# Positive-mode lipids in cortex of male control mice from a microglial DGAT deletion study

Cortex was taken from adult male mice that do not carry the human tau transgene and that were gavaged with corn oil, the vehicle used for tamoxifen in this study. In this study, tamoxifen is used to trigger microglial deletion of the diacylglycerol acyltransferases DGAT1 and DGAT2, which make triglycerides for lipid droplets, so these oil-treated animals keep both enzymes. Lipids were measured by a targeted panel in positive ion mode.

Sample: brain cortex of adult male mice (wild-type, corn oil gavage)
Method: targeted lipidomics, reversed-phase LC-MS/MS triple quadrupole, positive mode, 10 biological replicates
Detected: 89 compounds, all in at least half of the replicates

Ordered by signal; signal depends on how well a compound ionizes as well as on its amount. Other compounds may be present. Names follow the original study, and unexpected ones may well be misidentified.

1. PC 34:1
2. PC 38:6
3. PC 36:1
4. PC 36:4
5. PC 40:6
6. PC 36:2
7. SM 18:1;O2/18:0
8. SM 18:1;O2/24:1
9. LPC 18:1
10. PC 38:4
11. LPC 16:0
12. PE 40:6
13. PE 38:6
14. PC 40:5
15. PE 38:4
16. HexCer 18:1;O2/24:1
17. PE 36:2
18. PE 36:1
19. PE 38:5
20. LPC 18:0
21. SM 18:1;O2/16:0
22. PE 40:7
23. PE 36:4
24. PE 40:4
25. PE 34:1
26. LPC 20:4
27. DG 18:0_20:4
28. LPC 22:6
29. Cer 18:1;O2/18:0
30. LPC 16:1
31. SM 18:1;O2/24:0
32. PC O-16:0/2:0
33. DG 16:0_20:4
34. HexCer 18:1;O2/24:0
35. HexCer 18:1;O2/18:0
36. HexCer 18:1;O2/22:0
37. DG 16:0_18:1
38. MG 18:0
39. Cholesterol
40. Cer 18:1;O2/24:1
41. DG 18:1_18:1
42. DG 18:0_18:1
43. DG 18:1_20:4
44. PC 16:0/9:0;CHO
45. DG 18:0_22:6
46. PC O-18:0/2:0
47. MG 16:0
48. CE 22:6
49. S1P
50. TG 22:6_36:2
51. CE 20:4
52. TG 18:1_34:2
53. LPC 24:0
54. HexCer 18:1;O2/16:0
55. LPC 24:1
56. Coenzyme Q10
57. TG 20:4_36:2
58. TG 20:4_34:2
59. TG 20:4_32:1
60. TG 20:4_36:3
61. TG 18:1_34:3
62. LPC O-16:0
63. MG 18:1
64. Cer 18:1;O2/24:0
65. MG 20:4
66. Cer 18:1;O2/16:0
67. CE 18:1
68. TG 18:0_36:2
69. LacCer 18:1;O2/18:0
70. Sphinganine 1-phosphate
71. CE 20:5
72. Sphingosine
73. N-Oleoylethanolamine
74. TG 20:4_36:0
75. CE 18:2
76. TG 20:4_34:3
77. LacCer 18:1;O2/24:1
78. Palmitoylethanolamide
79. 7-Ketocholesterol
80. 4beta-Hydroxycholesterol
81. Sphinganine
82. 24-Hydroxycholesterol
83. TG 22:6_38:2
84. LPC 26:1
85. LacCer 18:1;O2/16:0
86. TG 22:6_38:1
87. CE 16:1
88. LPC 26:0
89. LacCer 18:1;O2/24:0

Phosphatidylcholines, especially PC 34:1 and DHA-containing PC 38:6 and 40:6, lead the list, followed by sphingomyelins and the myelin-enriched hexosylceramide 18:1;O2/24:1. Cholesterol, the brain's most plentiful lipid, ionizes poorly by electrospray and so ranks far lower than its real abundance. Triglycerides and cholesteryl esters sit near the bottom, as expected for brain tissue.